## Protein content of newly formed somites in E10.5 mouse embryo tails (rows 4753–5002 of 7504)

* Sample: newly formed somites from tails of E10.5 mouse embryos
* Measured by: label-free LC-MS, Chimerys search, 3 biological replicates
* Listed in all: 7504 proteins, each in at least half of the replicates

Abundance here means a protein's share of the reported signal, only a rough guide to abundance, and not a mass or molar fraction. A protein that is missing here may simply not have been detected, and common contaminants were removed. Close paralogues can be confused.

rank	gene_name	protein_name	share (ppm)	seen_in
4753	Rbms2	RNA-binding motif, single-stranded-interacting protein 2	7.7	3/3
4754	Faim	Fas apoptotic inhibitory molecule 1	7.6	3/3
4755	Zgpat	Zinc finger CCCH-type with G patch domain-containing protein	7.6	3/3
4756	Dmtn	Dematin	7.6	3/3
4757	Q8C3W1	Uncharacterized protein C1orf198 homolog	7.6	3/3
4758	Fblim1	Filamin-binding LIM protein 1	7.6	3/3
4759	Q5EBG8	Uncharacterized protein C1orf50 homolog	7.6	3/3
4760	Yipf4	Protein YIPF4	7.6	3/3
4761	Fra10ac1	Protein FRA10AC1 homolog	7.6	3/3
4762	Hectd4	HECT domain E3 ubiquitin protein ligase 4	7.6	3/3
4763	Rpp38	Ribonuclease P protein subunit p38	7.6	3/3
4764	Ate1	Arginyl-tRNA--protein transferase 1	7.6	3/3
4765	Zfand1	AN1-type zinc finger protein 1	7.6	3/3
4766	Q3TQI7	Splicing factor C9orf78 homolog	7.6	3/3
4767	Gmeb1	Glucocorticoid modulatory element-binding protein 1	7.6	3/3
4768	Tgfb2	Transforming growth factor beta-2	7.6	3/3
4769	Use1	Vesicle transport protein USE1	7.6	3/3
4770	L3mbtl2	Lethal(3)malignant brain tumor-like protein 2	7.6	3/3
4771	Dda1	DET1- and DDB1-associated protein 1	7.6	3/3
4772	Cep192	Centrosomal protein 192	7.6	3/3
4773	Pknox2	Homeobox protein PKNOX2	7.6	3/3
4774	Ercc4	DNA repair endonuclease XPF	7.6	3/3
4775	Fastkd2	FAST kinase domain-containing protein 2, mitochondrial	7.5	3/3
4776	Akirin2	Akirin-2	7.5	3/3
4777	Otud6b	OTU domain-containing protein 6B	7.5	3/3
4778	Tead2	Transcriptional enhancer factor TEF-4	7.5	3/3
4779	Ccdc167	Coiled-coil domain-containing protein 167	7.5	3/3
4780	Smug1	Single-strand selective monofunctional uracil DNA glycosylase	7.5	3/3
4781	Ces1c	Carboxylesterase 1C	7.5	3/3
4782	Trim9	E3 ubiquitin-protein ligase TRIM9	7.5	3/3
4783	Zeb1	Zinc finger E-box binding homeobox 1	7.5	3/3
4784	Fcho2	F-BAR domain only protein 2	7.5	3/3
4785	Sp3	Transcription factor Sp3	7.5	3/3
4786	Nudt14	Uridine diphosphate glucose pyrophosphatase NUDT14	7.5	3/3
4787	Snx30	Sorting nexin-30	7.5	3/3
4788	Atad5	ATPase family AAA domain-containing protein 5	7.5	3/3
4789	Zkscan3	Zinc finger protein with KRAB and SCAN domains 3	7.5	3/3
4790	Tmem106b	Transmembrane protein 106B	7.5	3/3
4791	Hdhd3	Haloacid dehalogenase-like hydrolase domain-containing protein 3	7.5	3/3
4792	Znhit3	Zinc finger HIT domain-containing protein 3	7.4	3/3
4793	Rbm33	RNA-binding protein 33	7.4	3/3
4794	Cep350	Centrosome-associated protein 350	7.4	3/3
4795	Isoc2a	Isochorismatase domain-containing protein 2A	7.4	3/3
4796	Slc39a7	Solute carrier family 39 (Zinc transporter), member 7	7.4	3/3
4797	Zadh2	Zinc binding alcohol dehydrogenase, domain containing 2	7.4	3/3
4798	Smg5	Nonsense-mediated mRNA decay factor SMG5	7.4	3/3
4799	Gdpgp1	GDP-D-glucose phosphorylase 1	7.4	3/3
4800	Cnot6	CCR4-NOT transcription complex subunit 6	7.4	3/3
4801	Lzts2	Leucine zipper putative tumor suppressor 2	7.4	3/3
4802	Reln	Reelin	7.4	3/3
4803	Ldlr	Low-density lipoprotein receptor	7.4	3/3
4804	Timm29	Mitochondrial import inner membrane translocase subunit Tim29	7.4	3/3
4805	Tfdp1	MCG3705, isoform CRA_c	7.4	3/3
4806	Usp46	Ubiquitin carboxyl-terminal hydrolase 46	7.4	3/3
4807	Dixdc1	Dixin	7.4	3/3
4808	Pfkfb3	6-phosphofructo-2-kinase/fructose-2, 6-biphosphatase 3 splice variant 2	7.4	3/3
4809	Insr	Tyrosine-protein kinase receptor	7.4	3/3
4810	Trmt12	tRNA wybutosine-synthesizing protein 2 homolog	7.4	2/3
4811	Lipa	Lipase	7.4	3/3
4812	Fam118b	Protein FAM118B	7.4	3/3
4813	Mrpl10	Large ribosomal subunit protein uL10m	7.4	3/3
4814	Zc4h2	Zinc finger C4H2 domain-containing protein	7.4	3/3
4815	Alkbh7	Alpha-ketoglutarate-dependent dioxygenase alkB homolog 7, mitochondrial	7.4	3/3
4816	Col3a1	MKIAA4231 protein	7.4	3/3
4817	Znf280c	Zinc finger protein 280C	7.4	3/3
4818	Katnb1	Katanin p80 WD40 repeat-containing subunit B1	7.4	3/3
4819	Scly	Selenocysteine lyase	7.4	3/3
4820	Cdyl	Chromodomain Y-like protein	7.3	3/3
4821	Ptov1	Prostate tumor-overexpressed gene 1 protein homolog	7.3	3/3
4822	Angel2	Protein angel homolog 2	7.3	3/3
4823	Ndufaf3	NADH dehydrogenase [ubiquinone] 1 alpha subcomplex assembly factor 3	7.3	3/3
4824	Timm17b	Mitochondrial import inner membrane translocase subunit TIM17	7.3	3/3
4825	Gtf2h2	General transcription factor II H, polypeptide 2, isoform CRA_a	7.3	3/3
4826	Ccnt2	Putative uncharacterized protein	7.3	3/3
4827	Dctn5	Putative uncharacterized protein	7.3	3/3
4828	Ubxn6	UBX domain-containing protein 6	7.3	3/3
4829	Otulin	Ubiquitin thioesterase otulin	7.3	3/3
4830	Ndrg2	Protein NDRG2	7.3	3/3
4831	Dmwd	Dystrophia myotonica WD repeat-containing protein	7.3	3/3
4832	Zfp358	Zinc finger protein 358	7.3	3/3
4833	Znf787	Zinc finger protein 787	7.3	3/3
4834	Plcg2	1-phosphatidylinositol 4,5-bisphosphate phosphodiesterase gamma-2	7.3	3/3
4835	A1E5T5	Tctex-1	7.3	3/3
4836	Zeb2	Zinc finger E-box-binding homeobox 2	7.3	3/3
4837	Polr2k	DNA-directed RNA polymerases I, II, and III subunit RPABC4	7.3	3/3
4838	Noa1	Nitric oxide-associated protein 1	7.3	3/3
4839	Fam169a	Soluble lamin-associated protein of 75 kDa	7.3	3/3
4840	Slc25a17	Peroxisomal membrane protein PMP34	7.3	3/3
4841	Casp9	Casp9 protein	7.3	3/3
4842	Clasrp	CLK4-associating serine/arginine rich protein	7.3	3/3
4843	Ckap2	Cytoskeleton-associated protein 2	7.3	3/3
4844	Rybp	RING1 and YY1-binding protein	7.3	3/3
4845	Sgo1	Shugoshin 1	7.3	3/3
4846	Tasor2	Protein TASOR 2	7.2	3/3
4847	Armcx2	Armadillo repeat-containing X-linked protein 2	7.2	3/3
4848	Asap2	Arf-GAP with SH3 domain, ANK repeat and PH domain-containing protein 2	7.2	3/3
4849	Cd109	CD109 antigen	7.2	3/3
4850	Brpf1	Peregrin	7.2	3/3
4851	Hagh	Hydroxyacyl glutathione hydrolase	7.2	3/3
4852	Gfer	FAD-linked sulfhydryl oxidase ALR	7.2	3/3
4853	Psen1	Presenilin	7.2	3/3
4854	Plscr3	Phospholipid scramblase	7.2	3/3
4855	Sgf29	SAGA-associated factor 29	7.2	3/3
4856	Sulf1	Extracellular sulfatase Sulf-1	7.2	3/3
4857	mKIAA0687	MKIAA0687 protein	7.2	3/3
4858	Ccdc97	Coiled-coil domain-containing protein 97	7.2	3/3
4859	Slmap	Sarcolemmal membrane-associated protein	7.2	3/3
4860	Bora	Protein aurora borealis	7.2	3/3
4861	Gadd45gip1	Large ribosomal subunit protein mL64	7.2	3/3
4862	Afap1l1	Actin filament-associated protein 1-like 1	7.2	3/3
4863	Rapgef1	CRK SH3-binding GNRP	7.2	3/3
4864	Iscu	Iron-sulfur cluster assembly enzyme ISCU	7.2	3/3
4865	Stambp	Putative uncharacterized protein	7.2	3/3
4866	Tmed3	Transmembrane emp24 domain-containing protein 3	7.2	3/3
4867	Commd7	Commd7 protein	7.1	3/3
4868	Abhd16a	Phosphatidylserine lipase ABHD16A	7.1	3/3
4869	Ube2g2	Putative uncharacterized protein	7.1	3/3
4870	Cox7a2l	Cytochrome c oxidase subunit 7A2-like, mitochondrial	7.1	3/3
4871	Lrrc20	Leucine-rich repeat-containing protein 20	7.1	3/3
4872	env	Putative envelope protein	7.1	3/3
4873	Bola3	BolA-like protein 3	7.1	3/3
4874	Cenpp	Centromere protein P	7.1	3/3
4875	Pkp4	Plakophilin-4	7.1	3/3
4876	Romo1	Reactive oxygen species modulator 1	7.1	3/3
4877	Cog8	Conserved oligomeric Golgi complex subunit 8	7.1	3/3
4878	Ndufv3	NADH dehydrogenase [ubiquinone] flavoprotein 3, mitochondrial	7.1	3/3
4879	Sntb2	Putative uncharacterized protein	7.1	3/3
4880	Dhx57	Putative ATP-dependent RNA helicase DHX57	7.1	3/3
4881	Pigx	Phosphatidylinositol-glycan biosynthesis class X protein	7.1	3/3
4882	Serpina1a	Alpha-1-antitrypsin 1-1	7.1	3/3
4883	Npl	N-acetylneuraminate lyase	7.1	3/3
4884	Mcoln3	Mucolipin 3	7.1	3/3
4885	Ergic2	Endoplasmic reticulum-Golgi intermediate compartment protein 2	7.1	3/3
4886	Brd1	Bromodomain-containing protein 1	7	3/3
4887	Caap1	Caspase activity and apoptosis inhibitor 1	7	3/3
4888	Usp1	Ubiquitin carboxyl-terminal hydrolase 1	7	3/3
4889	Mrpl32	Large ribosomal subunit protein bL32m	7	3/3
4890	Cdkal1	Threonylcarbamoyladenosine tRNA methylthiotransferase	7	3/3
4891	Znf865	Zinc finger protein 865	7	3/3
4892	Flrt3	Leucine-rich repeat transmembrane protein FLRT3	7	3/3
4893	Crbn	Protein cereblon	7	3/3
4894	Bap1	Ubiquitin carboxyl-terminal hydrolase BAP1	7	3/3
4895	Rnf126	Putative uncharacterized protein	7	3/3
4896	Exoc3l2	Exocyst complex component 3-like 2	7	3/3
4897	Cc2d1a	Coiled-coil and C2 domain-containing protein 1A	7	3/3
4898	Suv39h2	Histone-lysine N-methyltransferase	7	3/3
4899	Ptprg	Receptor-type tyrosine-protein phosphatase gamma	7	3/3
4900	Dsn1	Kinetochore-associated protein DSN1 homolog	7	3/3
4901	Asf1b	Histone chaperone ASF1B	7	3/3
4902	Dennd2a	DENN domain-containing protein 2A	7	3/3
4903	Ndufa3	NADH dehydrogenase [ubiquinone] 1 alpha subcomplex subunit 3	7	3/3
4904	Tstd2	Thiosulfate sulfurtransferase/rhodanese-like domain-containing protein 2	7	3/3
4905	Nek3	Serine/threonine-protein kinase Nek3	7	3/3
4906	Cep41	Centrosomal protein of 41 kDa	7	3/3
4907	Cfap418	Cilia- and flagella-associated protein 418	7	3/3
4908	Acvr2b	Activin receptor type-2B	7	3/3
4909	Hoxb1	Homeobox protein Hox-B1	7	3/3
4910	Ccdc137	Coiled-coil domain-containing protein 137	6.9	3/3
4911	Esyt2	Extended synaptotagmin-2	6.9	3/3
4912	Rad23a	UV excision repair protein RAD23 homolog A	6.9	3/3
4913	Amfr	Putative uncharacterized protein	6.9	3/3
4914	Fam168a	Protein FAM168A	6.9	3/3
4915	Selenon	Selenoprotein N	6.9	3/3
4916	Ten1	CST complex subunit TEN1	6.9	3/3
4917	Slc25a32	Solute carrier family 25 member 32	6.9	3/3
4918	Tspan31	Tetraspanin-31	6.9	3/3
4919	Mecp2	Methyl-CpG-binding protein 2	6.9	3/3
4920	Pcif1	Putative uncharacterized protein	6.9	3/3
4921	Uros	Putative uncharacterized protein	6.9	3/3
4922	Mrps10	28S ribosomal protein S10, mitochondrial	6.9	3/3
4923	Zcchc9	Zinc finger CCHC domain-containing protein 9	6.9	3/3
4924	Man1b1	Endoplasmic reticulum mannosyl-oligosaccharide 1,2-alpha-mannosidase	6.9	3/3
4925	Txnrd2	Thioredoxin reductase 2, mitochondrial	6.9	3/3
4926	Hdac4	Histone deacetylase 4	6.9	3/3
4927	Plekhf2	Pleckstrin homology domain-containing family F member 2	6.8	3/3
4928	Gabarap	Gamma-aminobutyric acid receptor associated protein, isoform CRA_c	6.8	3/3
4929	Rnf181	E3 ubiquitin-protein ligase RNF181	6.8	3/3
4930	Emc4	ER membrane protein complex subunit 4	6.8	3/3
4931	Emilin2	Elastin microfibril interfacer 2	6.8	3/3
4932	Ostf1	Osteoclast-stimulating factor 1	6.8	3/3
4933	Pxylp1	2-phosphoxylose phosphatase 1	6.8	3/3
4934	Lsm1	U6 snRNA-associated Sm-like protein LSm1	6.8	3/3
4935	Akap8l	A-kinase anchor protein 8-like	6.8	3/3
4936	Tomm20	Mitochondrial import receptor subunit TOM20 homolog	6.8	3/3
4937	Gan	Gigaxonin	6.8	3/3
4938	Taf4	TATA-box-binding protein-associated factor 4	6.8	3/3
4939	Zfp592	C2H2-type domain-containing protein	6.8	3/3
4940	Hsf2	Heat shock factor protein 2	6.8	3/3
4941	Npc1	NPC intracellular cholesterol transporter 1	6.8	3/3
4942	Odr4	Protein odr-4 homolog	6.8	3/3
4943	Zmym1	Zinc finger, MYM domain containing 1	6.8	3/3
4944	Pter	N-acetyltaurine hydrolase	6.8	3/3
4945	Bmp1	Bone morphogenetic protein 1	6.8	3/3
4946	Prom1	Prominin 1, isoform CRA_a	6.8	3/3
4947	Pip5k1c	Phosphatidylinositol 4-phosphate 5-kinase type-1 gamma	6.8	3/3
4948	mKIAA0531	Kinesin-like protein	6.7	3/3
4949	Ppp1r12c	Protein phosphatase 1 regulatory subunit 12C	6.7	3/3
4950	Ccny	Cyclin-Y	6.7	3/3
4951	Ece2	Endothelin-converting enzyme 2	6.7	3/3
4952	Akr1b8	Aldose reductase-related protein 2	6.7	3/3
4953	Dgkz	Diacylglycerol kinase	6.7	3/3
4954	Ank1	Ankyrin-1	6.7	3/3
4955	Daxx	Putative uncharacterized protein	6.7	3/3
4956	Frmd8	FERM domain-containing protein 8	6.7	3/3
4957	Dcp2	m7GpppN-mRNA hydrolase	6.7	3/3
4958	Bckdk	Branched-chain alpha-ketoacid dehydrogenase kinase	6.7	3/3
4959	Acap2	Centaurin beta 2	6.7	3/3
4960	Mettl9	Protein-L-histidine N-pros-methyltransferase	6.7	3/3
4961	Q5XFZ0	UPF0711 protein C18orf21 homolog	6.7	3/3
4962	Mpc2	Mitochondrial pyruvate carrier 2	6.7	3/3
4963	Vps37b	Vacuolar protein sorting-associated protein 37B	6.7	3/3
4964	Ptn	Pleiotrophin	6.7	3/3
4965	Tpgs1	Gene trap ROSA b-geo 22	6.7	3/3
4966	Clk2	Dual-specificity protein kinase CLK2	6.7	3/3
4967	Tmem70	Transmembrane protein 70, mitochondrial	6.7	3/3
4968	Frk	Tyrosine-protein kinase FRK	6.7	3/3
4969	Snap29	Synaptosomal-associated protein 29	6.7	3/3
4970	Tcaf2	TRPM8 channel-associated factor 2	6.7	3/3
4971	Ercc3	General transcription and DNA repair factor IIH helicase/translocase subunit XPB	6.7	3/3
4972	D17h6s53e	Uncharacterized protein C6orf47 homolog	6.6	3/3
4973	Fam133b	Protein FAM133B	6.6	3/3
4974	Arhgef17	Rho guanine nucleotide exchange factor 17	6.6	3/3
4975	Mastl	Serine/threonine-protein kinase greatwall	6.6	3/3
4976	Tnrc6b	Trinucleotide repeat-containing gene 6B protein	6.6	3/3
4977	Tmem254	Transmembrane protein 254	6.6	3/3
4978	Map2	Microtubule-associated protein 2	6.6	3/3
4979	Txndc15	Thioredoxin domain-containing protein 15	6.6	3/3
4980	Zkscan1	Zinc finger protein with KRAB and SCAN domains 1	6.6	3/3
4981	Sil1	Nucleotide exchange factor SIL1	6.6	3/3
4982	Mrpl51	Large ribosomal subunit protein mL51	6.6	3/3
4983	Pheta1	Sesquipedalian-1	6.6	3/3
4984	Kdm4b	Lysine-specific demethylase 4B	6.6	3/3
4985	Cst3	Cystatin-C	6.6	3/3
4986	Zswim6	Zinc finger SWIM domain-containing protein 6	6.6	3/3
4987	Sorbs1	Sorbin and SH3 domain-containing protein 1	6.6	3/3
4988	Rsrc1	Rsrc1 protein	6.6	3/3
4989	Mettl26	Methyltransferase-like 26	6.6	3/3
4990	Zfyve9	Zinc finger FYVE domain-containing protein	6.6	3/3
4991	Heg1	Protein HEG homolog 1	6.6	3/3
4992	A2m	Alpha-2-macroglobulin-P	6.6	3/3
4993	Coq9	Ubiquinone biosynthesis protein COQ9, mitochondrial	6.6	3/3
4994	Ranbp6	Ran-binding protein 6	6.6	3/3
4995	Brap	BRCA1-associated protein	6.6	3/3
4996	Sdr39u1	Epimerase family protein SDR39U1	6.6	3/3
4997	Tmx4	Thioredoxin-related transmembrane protein 4	6.6	3/3
4998	Cnot6l	CCR4-NOT transcription complex subunit 6-like	6.6	3/3
4999	Acsl5	Putative uncharacterized protein	6.6	3/3
5000	Smurf2	E3 ubiquitin-protein ligase SMURF2	6.5	3/3
5001	AU040320	Expressed sequence AU040320	6.5	3/3
5002	Gkap1	G kinase-anchoring protein 1	6.5	3/3